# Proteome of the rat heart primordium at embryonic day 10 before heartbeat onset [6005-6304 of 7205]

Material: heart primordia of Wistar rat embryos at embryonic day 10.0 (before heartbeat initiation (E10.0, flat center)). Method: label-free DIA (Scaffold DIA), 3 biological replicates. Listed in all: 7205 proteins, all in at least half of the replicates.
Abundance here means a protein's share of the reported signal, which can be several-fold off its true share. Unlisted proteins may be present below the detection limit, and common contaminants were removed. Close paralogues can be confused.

rank	gene	protein	share (ppm)
6005	Gbx2	Gastrulation brain homeobox 2	2.2
6006	RGD1563482	RGD1563482 protein	2.2
6007	Ankrd40	Ankrd40 protein	2.2
6008	Zfp358	Zinc finger protein 358	2.2
6009	Rras	Ras-related protein R-Ras	2.2
6010	Mier3	MIER family member 3	2.2
6011	Alkbh6	Alpha-ketoglutarate-dependent dioxygenase alkB homolog 6	2.2
6012	Pisd	Phosphatidylserine decarboxylase proenzyme, mitochondrial	2.2
6013	Cyp26a1	Cytochrome P450, family 26, subfamily A, polypeptide 1	2.2
6014	Ctla2a	Cytotoxic T lymphocyte-associated protein 2 alpha	2.2
6015	Wdr53	Similar to WD repeat domain 53 (Predicted), isoform CRA_a	2.2
6016	Golga1	Golgi autoantigen, golgin subfamily a, 1 (Predicted)	2.2
6017	Mcm10	Protein MCM10 homolog	2.2
6018	Ino80b	INO80 complex subunit B	2.2
6019	AABR07065814.2	Ig-like domain-containing protein	2.2
6020	Brf1	B-related factor 1	2.2
6021	Rfxap	Regulatory factor X-associated protein	2.2
6022	Cdkn1b	Cyclin-dependent kinase inhibitor 1B	2.2
6023	Tacc1	Transforming, acidic coiled-coil-containing protein 1	2.2
6024	Efs	Embryonal Fyn-associated substrate	2.2
6025	Ngp	Neutrophilic granule protein	2.2
6026	Zfp703	Zinc finger protein 703	2.2
6027	Stab1	Stabilin 1	2.2
6028	Lix1l	LIX1-like protein	2.2
6029	Commd3	COMM domain-containing protein 3	2.2
6030	Rab11fip4	RAB11 family-interacting protein 4	2.2
6031	Aass	Alpha-aminoadipic semialdehyde synthase, mitochondrial	2.2
6032	Spp2	Secreted phosphoprotein 24	2.2
6033	Dmxl1	Dmx-like 1	2.2
6034	Dhdds	Alkyl transferase	2.2
6035	Erlec1	Endoplasmic reticulum lectin 1	2.2
6036	Snap47	Synaptosomal-associated protein 47	2.2
6037	Btbd2	BTB domain-containing 2	2.2
6038	Aptx	Aprataxin	2.1
6039	Hlcs	Holocarboxylase synthetase	2.1
6040	M0RA79	Ig-like domain-containing protein	2.1
6041	Rbfa	RCG20569, isoform CRA_b	2.1
6042	Ube2j2	Similar to Ubc6p homolog, isoform CRA_a	2.1
6043	Afap1	Actin filament-associated protein 1	2.1
6044	Satb1	DNA-binding protein SATB	2.1
6045	Zfpm1	Zinc finger protein, multitype 1	2.1
6046	Lpar1	Lysophosphatidic acid receptor 1	2.1
6047	Map3k1	Mitogen-activated protein kinase kinase kinase 1	2.1
6048	Tmeff1	Tomoregulin-1	2.1
6049	Pard6g	Par-6 family cell polarity regulator gamma	2.1
6050	Atp2b4	Plasma membrane calcium-transporting ATPase 4	2.1
6051	Efcab7	EF-hand calcium-binding domain 7	2.1
6052	Fchsd2	FCH and double SH3 domains 2	2.1
6053	Lsp1	Lymphocyte specific 1, isoform CRA_a	2.1
6054	Kif13a	Kinesin family member 13A	2.1
6055	Agpat5	1-acylglycerol-3-phosphate O-acyltransferase 5	2.1
6056	Sgo2	Shugoshin 2	2.1
6057	Rngtt	mRNA-capping enzyme	2.1
6058	Mrps12	Mitochondrial ribosomal protein S12	2.1
6059	Klhl4	Kelch-like family member 4	2.1
6060	Cd34	CD34 antigen (Predicted)	2.1
6061	Rtn2	Reticulon-2	2.1
6062	Scyl3	SCY1-like pseudokinase 3	2.1
6063	Dcaf4	DDB1 and CUL4-associated factor 4	2.1
6064	Terf2ip	Telomeric repeat-binding factor 2-interacting protein 1	2.1
6065	Leng1	Leukocyte receptor cluster (LRC) member 1 (Predicted)	2.1
6066	Ttll4	Tubulin tyrosine ligase-like 4	2.1
6067	Pnisr	PNN-interacting serine and arginine-rich protein	2.1
6068	Med19	Mediator of RNA polymerase II transcription subunit 19	2.1
6069	Mis12	Protein MIS12 homolog	2.1
6070	Tmem132c	Transmembrane protein 132C	2.1
6071	Slc27a1	Long-chain fatty acid transport protein 1	2.1
6072	Cavin2	Caveolae-associated protein 2	2.1
6073	Glod5	Glyoxalase domain-containing 5	2
6074	Ubqln4	Ubiquilin 4	2
6075	Oplah	5-oxoprolinase	2
6076	Tex264	Testis expressed gene 264 homolog (Mouse), isoform CRA_a	2
6077	Pvr	PVR cell adhesion molecule	2
6078	F10	Coagulation factor X	2
6079	Mpnd	MPN domain-containing	2
6080	Tent2	Poly(A) RNA polymerase GLD2	2
6081	Iqce	IQ motif-containing E	2
6082	Uhrf1bp1l	UHRF1-binding protein 1-like	2
6083	RGD1561662	Similar to AI661453 protein	2
6084	Usp33	Ubiquitin carboxyl-terminal hydrolase	2
6085	Usf2	Upstream stimulatory factor 2	2
6086	Fam171a1	Family with sequence similarity 171, member A1	2
6087	Stox2	Storkhead box 2	2
6088	Arhgap8	Rho GTPase-activating protein 8	2
6089	LOC100910275	Integral membrane protein DGCR2/IDD-like	2
6090	Zfp280b	Zinc finger protein 280B	2
6091	Cenpv	Centromere protein V	2
6092	Msra	Mitochondrial peptide methionine sulfoxide reductase	2
6093	Trappc6b	Trafficking protein particle complex 6B	2
6094	Tmem63b	Transmembrane protein 63B	2
6095	Dnajb9	DnaJ homolog subfamily B member 9	2
6096	Dip2c	Disco-interacting protein 2 homolog C	2
6097	Ston2	Stonin-2	2
6098	Rcc1l	RCC1-like	2
6099	Mettl26	Methyltransferase-like 26	2
6100	Bend4	BEN domain-containing 4	2
6101	Cep162	Centrosomal protein of 162 kDa	2
6102	Denr	Density-regulated protein	2
6103	Tnik	TRAF2 and NCK-interacting kinase	2
6104	Fgd1	FYVE, RhoGEF and PH domain-containing 1	2
6105	Elavl4	ELAV-like protein 4	2
6106	Endog	Endonuclease	2
6107	Dguok	Deoxyguanosine kinase	2
6108	Spg11	SPG11 vesicle-trafficking-associated, spatacsin	2
6109	Twnk	Progressive external ophthalmoplegia 1 homolog (Human) (Predicted)	2
6110	Eya2	Eyes absent homolog	2
6111	Gosr2	Golgi SNAP receptor complex member 2	2
6112	Ppp3cb	Serine/threonine-protein phosphatase 2B catalytic subunit beta isoform	2
6113	Rmc1	Regulator of MON1-CCZ1	2
6114	Coq8b	Atypical kinase COQ8B, mitochondrial	2
6115	Ccdc115	Coiled-coil domain-containing 115	1.9
6116	Sphk1	Sphingosine kinase 1	1.9
6117	Foxi3	Forkhead box I3	1.9
6118	Rttn	Rotatin	1.9
6119	Saraf	Store-operated calcium entry-associated regulatory factor	1.9
6120	Rab31	Ras-related protein Rab-31	1.9
6121	Dusp11	RNA/RNP complex-1-interacting phosphatase	1.9
6122	B4galt4	Beta-1,4-galactosyltransferase 4	1.9
6123	Mcc	MCC regulator of WNT-signaling pathway	1.9
6124	Nsd3	Nuclear receptor-binding SET domain protein 3	1.9
6125	Lsm10	LSM10, U7 small nuclear RNA-associated	1.9
6126	Fbxo11	F-box only protein 11	1.9
6127	Atp5mg	ATP synthase F(0) complex subunit g, mitochondrial	1.9
6128	Retsat	All-trans-retinol 13,14-reductase	1.9
6129	Pcdh7	Protocadherin 7	1.9
6130	Mpg	DNA-3-methyladenine glycosylase	1.9
6131	Zcchc9	Zinc finger CCHC-type-containing 9	1.9
6132	Acox3	Peroxisomal acyl-coenzyme A oxidase 3	1.9
6133	Epop	Elongin BC and polycomb repressive complex 2-associated protein	1.9
6134	Snx16	Sorting nexin-16	1.9
6135	Nudt16	Nudix (Nucleoside diphosphate linked moiety X)-type motif 16 (Predicted), isoform CRA_a	1.9
6136	Nf2	Merlin	1.9
6137	Atp6v1f	V-type proton ATPase subunit F	1.9
6138	Prf1	Perforin-1	1.9
6139	Zfp606		1.9
6140	Gid4	GID complex subunit 4	1.9
6141	Copz2	Coatomer subunit zeta	1.9
6142	Crip2	Cysteine-rich protein 2	1.9
6143	Hltf	Helicase-like transcription factor	1.9
6144	Sirpa	Tyrosine-protein phosphatase non-receptor type substrate 1	1.9
6145	Kif5c	Kinesin heavy chain isoform 5C	1.9
6146	Sh3bp5l	RCG34685, isoform CRA_b	1.9
6147	Slc29a1	Equilibrative nucleoside transporter 1	1.9
6148	Mbd4	Methyl-CpG-binding domain protein 4	1.9
6149	Wdcp	WD repeat and coiled-coil-containing protein	1.9
6150	Pdcd7	Programmed cell death 7	1.9
6151	E2f5	Transcription factor E2F5	1.9
6152	Dnajb4	DnaJ (Hsp40) homolog, subfamily B, member 4	1.9
6153	Apip	Methylthioribulose-1-phosphate dehydratase	1.9
6154	Rrm2b	Ribonucleotide reductase M2 B (TP53 inducible) (Predicted)	1.9
6155	Cchcr1	Alpha-helical coiled-coil rod protein	1.9
6156	Sdhaf1	Succinate dehydrogenase assembly factor 1, mitochondrial	1.9
6157	Npr3	Atrial natriuretic peptide receptor 3	1.9
6158	Tti2	TELO2-interacting protein 2	1.9
6159	Tp53	Cellular tumor antigen p53	1.9
6160	Fastkd1	FAST kinase domains 1	1.9
6161	LOC685067	Similar to guanylate-binding protein family, member 6	1.9
6162	Slc35e1	Solute carrier family 35 member E1	1.9
6163	Caskin2	Cask-interacting protein 2	1.9
6164	RGD1306941	Similar to CG31122-PA	1.9
6165	Cep68	Centrosomal protein 68	1.9
6166	Gipc2	PDZ domain-containing protein GIPC2	1.9
6167	Pus7l	Pseudouridine synthase 7-like	1.9
6168	Trmu	Mitochondrial tRNA-specific 2-thiouridylase 1	1.8
6169	Coa5	Cytochrome c oxidase assembly factor 5	1.8
6170	Mutyh	Adenine DNA glycosylase	1.8
6171	Nfkb1	Nuclear factor NF-kappa-B p105 subunit	1.8
6172	Znf260	Zinc finger protein 260	1.8
6173	AABR07071101.1	Gp_dh_N domain-containing protein	1.8
6174	LOC100911196	Zinc finger protein 865-like	1.8
6175	Dnah5	Dynein axonemal heavy chain 5	1.8
6176	Zfp503	Zinc finger protein 503	1.8
6177	Znf143	Zinc finger protein 143	1.8
6178	LOC690035	Similar to Protein KIAA0586	1.8
6179	Rpusd3	RNA pseudouridine synthase D3	1.8
6180	Kat5	Histone acetyltransferase KAT5	1.8
6181	Maml1	Mastermind like 1 (Drosophila) (Predicted)	1.8
6182	Ptprg	Protein-tyrosine-phosphatase	1.8
6183	Ubr3	E3 ubiquitin-protein ligase	1.8
6184	Tradd	Tumor necrosis factor receptor type 1-associated DEATH domain protein	1.8
6185	Rtkn	Rhotekin	1.8
6186	Fcho2	F-BAR domain only protein 2	1.8
6187	Esam	Endothelial cell-selective adhesion molecule	1.8
6188	Mef2c	Myocyte-specific enhancer factor 2C	1.8
6189	Ankrd27	Ankyrin repeat domain 27	1.8
6190	Brca2	Breast cancer type 2 susceptibility protein homolog	1.8
6191	Erich5	Glutamate-rich 5	1.8
6192	Kctd20	Potassium channel tetramerization domain-containing 20	1.8
6193	Cep350	Centrosomal protein 350	1.8
6194	Slc12a4	Solute carrier family 12 member 4	1.8
6195	Naxe	NAD(P)H-hydrate epimerase	1.8
6196	Vangl1	Vang-like protein	1.8
6197	Prdm10	PR domain zinc finger protein 10	1.8
6198	Cpped1	Serine/threonine-protein phosphatase CPPED1	1.8
6199	St3gal1	ST3 beta-galactoside alpha-2,3-sialyltransferase 1	1.8
6200	Dmxl2	Dmx-like 2	1.7
6201	Extl3	Exostoses (Multiple)-like 3, isoform CRA_a	1.7
6202	B2m	Beta-2-microglobulin	1.7
6203	Ttc38	Tetratricopeptide repeat protein 38	1.7
6204	Ercc1	ERCC excision repair 1, endonuclease non-catalytic subunit	1.7
6205	Cop1	COP1, E3 ubiquitin ligase	1.7
6206	Arhgap31	Cdc42 GTPase-activating protein (Predicted)	1.7
6207	Trdmt1	tRNA (cytosine(38)-C(5))-methyltransferase	1.7
6208	Zhx2	Zinc fingers and homeoboxes protein 2	1.7
6209	Mul1	RING-type E3 ubiquitin transferase	1.7
6210	Inpp5k	Inositol-polyphosphate 5-phosphatase	1.7
6211	Elmo3	Engulfment and cell motility protein 3	1.7
6212	A0A0G2K4I8	Ig-like domain-containing protein	1.7
6213	Rps6ka5	Ribosomal protein S6 kinase	1.7
6214	Cdk17	Cyclin-dependent kinase 17	1.7
6215	Ralgapa1	Ral GTPase-activating protein subunit alpha-1	1.7
6216	Brms1l	BRMS1-like transcriptional repressor	1.7
6217	Sipa1l3	Signal-induced proliferation-associated 1 like 3	1.7
6218	Mtg1	Mitochondrial GTPase 1	1.7
6219	Krit1	KRIT1, ankyrin repeat-containing	1.7
6220	Abcb6	ATP-binding cassette sub-family B member 6	1.7
6221	Caap1	Caspase activity and apoptosis inhibitor 1	1.7
6222	Sema4d	Semaphorin 4D	1.7
6223	Aktip	AKT-interacting protein	1.7
6224	Fkbp14	Peptidylprolyl isomerase	1.7
6225	Rgs3	Regulator of G-protein signaling 3	1.7
6226	Isl1	Insulin gene enhancer protein ISL-1	1.7
6227	Ap1g2	AP-1 complex subunit gamma	1.7
6228	Mrm1	Mitochondrial rRNA methyltransferase 1	1.7
6229	Pfkfb3	6-phosphofructo-2-kinase/fructose-2,6-bisphosphatase 3	1.7
6230	Ccnd1	G1/S-specific cyclin-D1	1.7
6231	Dclk2	Serine/threonine-protein kinase DCLK2	1.7
6232	Cep72	Centrosomal protein 72	1.7
6233	Nos3	Nitric oxide synthase 3	1.7
6234	Bora	Protein aurora borealis	1.7
6235	Smoc2	SPARC-related modular calcium-binding 2	1.7
6236	Slc12a6	RCG27287, isoform CRA_a	1.7
6237	Itprid2	ITPR-interacting domain-containing 2	1.7
6238	Rbbp8	DNA endonuclease RBBP8	1.7
6239	Mug2	Murinoglobulin-2	1.7
6240	Ngly1	Peptide-N(4)-(N-acetyl-beta-glucosaminyl)asparagine amidase	1.7
6241	Dync2li1	Cytoplasmic dynein 2 light intermediate chain 1	1.7
6242	Jade1	Jade family PHD finger 1	1.7
6243	Unc5b	Netrin receptor UNC5B	1.7
6244	Plekho2	Pleckstrin homology domain-containing O2	1.7
6245	Wdr41	WD repeat domain 41	1.7
6246	Rab8b	Ras-related protein Rab-8B	1.6
6247	Foxo4	Forkhead box O4	1.6
6248	Bdh2	Dehydrogenase/reductase SDR family member 6	1.6
6249	Pou5f1	POU domain protein	1.6
6250	Cmtr2	Cap-specific mRNA (nucleoside-2'-O-)-methyltransferase 2	1.6
6251	Senp7	Sentrin-specific protease 7	1.6
6252	Mks1	Tectonic-like complex member MKS1	1.6
6253	LOC100362819	Autism susceptibility candidate 2-like	1.6
6254	Stk38l	non-specific serine/threonine protein kinase	1.6
6255	Vwa2	von Willebrand factor A domain-containing 2	1.6
6256	Cth	Cystathionine gamma-lyase	1.6
6257	Mgat2	Alpha-1,6-mannosyl-glycoprotein 2-beta-N-acetylglucosaminyltransferase	1.6
6258	Zfp146	Zinc finger protein OZF-like	1.6
6259	Phkb	Phosphorylase b kinase regulatory subunit	1.6
6260	Prnp	Major prion protein	1.6
6261	Cir1	Corepressor interacting with RBPJ 1	1.6
6262	Arl6ip6	ADP-ribosylation factor-like protein 6-interacting protein 6	1.6
6263	Fzd1	Frizzled-1	1.6
6264	Limk2	LIM domain kinase 2	1.6
6265	Polr2i	DNA-directed RNA polymerase subunit	1.6
6266	Creld1	Protein disulfide isomerase Creld1	1.6
6267	Eogt	EGF domain-specific O-linked N-acetylglucosamine transferase	1.6
6268	Gnai1	Guanine nucleotide-binding protein G(i) subunit alpha-1	1.6
6269	Cox10	Protoheme IX farnesyltransferase, mitochondrial	1.6
6270	N4bp2l2	NEDD4-binding protein 2-like 2	1.6
6271	Mpzl1	Myelin protein zero-like protein 1	1.6
6272	Gramd4	GRAM domain-containing 4	1.6
6273	Zdhhc17	Palmitoyltransferase ZDHHC17	1.6
6274	Zfp330	Nucleolar autoantigen 36	1.6
6275	Crip1	Cysteine-rich protein 1	1.6
6276	B3gnt7	UDP-GlcNAc:betaGal beta-1,3-N-acetylglucosaminyltransferase 7	1.6
6277	Tor1aip2	Torsin-1A-interacting protein 2	1.6
6278	Ensa	Alpha-endosulfine	1.6
6279	Atf6b	Activating transcription factor 6 beta	1.6
6280	Bin2	Bridging integrator 2	1.6
6281	Klhl20	Kelch-like protein 20	1.6
6282	Extl2	Exostoses (Multiple)-like 2, isoform CRA_a	1.6
6283	Hsd17b11	Estradiol 17-beta-dehydrogenase 11	1.6
6284	Trim11	E3 ubiquitin-protein ligase TRIM11	1.6
6285	Tbc1d7	TBC1 domain family member 7	1.6
6286	Suox	Sulfite oxidase, mitochondrial	1.6
6287	Grip1	Glutamate receptor-interacting protein 1	1.6
6288	Dnajc14	DnaJ homolog subfamily C member 14	1.6
6289	Mmab	Corrinoid adenosyltransferase	1.6
6290	Cntrob	Centrobin, centriole duplication and spindle assembly protein	1.6
6291	Helb	DNA helicase B	1.5
6292	Hs6st2	Heparan-sulfate 6-O-sulfotransferase	1.5
6293	Ercc5	ERCC excision repair 5, endonuclease	1.5
6294	Stbd1	Starch-binding domain-containing protein 1	1.5
6295	Supt20h	Transcription factor SPT20 homolog	1.5
6296	Lrsam1	Leucine-rich repeat and sterile alpha motif-containing 1	1.5
6297	Micu1	Calcium uptake protein 1, mitochondrial	1.5
6298	Gata5	GATA-binding protein 5	1.5
6299	Zfp61	Zinc finger protein 61	1.5
6300	Pros1	Vitamin K-dependent protein S	1.5
6301	Tmem119		1.5
6302	Wnk3	Non-specific serine/threonine protein kinase	1.5
6303	RGD1565498	KICSTOR subunit 2	1.5
6304	Fam177a1	Family with sequence similarity 177, member A1	1.5